Protein arginine methyltransferase NDUFAF7 (At3g28700) in Arabidopsis thaliana

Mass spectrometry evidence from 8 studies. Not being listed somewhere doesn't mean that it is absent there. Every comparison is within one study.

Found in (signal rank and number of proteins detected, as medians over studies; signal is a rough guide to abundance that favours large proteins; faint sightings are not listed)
- mature pollen — #2500 of 3700 (1 study)
- seed — #4300 of 7800 (1 study)
- seedling — #3800 of 6100 (3 studies, 3600 to 4000)
- whole plant — #5200 of 8500 (2 studies, 3600 to 6700)

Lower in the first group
- 72 h white light vs 0 h (etiolated) — whole seedlings of Arabidopsis thaliana Col-0 grown 3 days in the dark — 7.6-fold (n=3)
- nitrogen starvation vs control with nitrogen, in atg7 knockout — Arabidopsis thaliana plants — 3.4-fold (n=4)
- nitrogen starvation vs control with nitrogen, in atg8 nine-gene mutant — Arabidopsis thaliana plants — 2-fold (n=4)